**CG9485 (CG9485, isoform A) in Drosophila melanogaster [Q7KVP4]**

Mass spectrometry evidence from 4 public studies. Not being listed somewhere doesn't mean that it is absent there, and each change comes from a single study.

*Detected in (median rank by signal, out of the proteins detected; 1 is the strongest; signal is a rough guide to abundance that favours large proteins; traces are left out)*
  whole body	#290 of 3100 (1 study)
  S2R+ cells	#550 of 4200 (1 study)
  female reproductive tract	#700 of 1700 (1 study)

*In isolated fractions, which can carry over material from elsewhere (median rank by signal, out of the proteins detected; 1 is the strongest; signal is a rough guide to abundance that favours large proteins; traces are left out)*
  S2 cells, lipid droplets	#510 of 4100 (1 study)

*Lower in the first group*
  Virilizer knockdown vs lacZ control knockdown — Drosophila S2R+ cells — 1.5-fold (n=4)